# CELE_Y51A2D.18 – Major facilitator superfamily (MFS) profile domain-containing protein, Caenorhabditis elegans

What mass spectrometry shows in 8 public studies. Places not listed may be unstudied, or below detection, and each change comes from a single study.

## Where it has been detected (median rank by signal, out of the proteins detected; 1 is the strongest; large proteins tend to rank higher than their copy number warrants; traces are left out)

  whole body; rank 3000 of 5100 (2 studies, 2800 to 3300)
  young adult; rank 3800 of 5400 (1 study)
  whole animal; rank 4100 of 6000 (1 study)

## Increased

  1-day-old adult Caenorhabditis elegans sek-1 mutant worms | cisplatin (300 ug/ml, 6 h) vs untreated, in sek-1 mutants | 1.6-fold (n=4)

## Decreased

  whole L1 larvae of Caenorhabditis elegans lin-52(n771) mutants | UV-B (60 mJ/cm2, 6 h) vs mock treatment | 2-fold (n=5)
  whole adult C. elegans worms | day 5 vs day 1 of adulthood, wild type | 3.8-fold (n=4)
  young adult Caenorhabditis elegans worms | vhl-1(ok161) mutant vs wild type | 2.5-fold (n=3)

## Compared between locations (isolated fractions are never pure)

  Caenorhabditis elegans | gonad vs intestine, tissue pooled from five worms | quantified only in intestine, 5 worms (n=4)